## POLDIP2 – DNA polymerase delta interacting protein 2, Macaca fascicularis

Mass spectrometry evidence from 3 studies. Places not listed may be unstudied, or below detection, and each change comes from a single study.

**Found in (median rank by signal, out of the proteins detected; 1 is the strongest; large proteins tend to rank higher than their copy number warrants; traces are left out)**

- liver  no. 1600 of 4300 (1 study)
- cerebral cortex  no. 3100 of 5300 (1 study)

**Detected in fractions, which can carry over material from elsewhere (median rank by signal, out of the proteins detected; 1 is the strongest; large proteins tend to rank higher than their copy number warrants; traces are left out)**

- cerebral cortex, synaptosomes  no. 1700 of 7900 (1 study)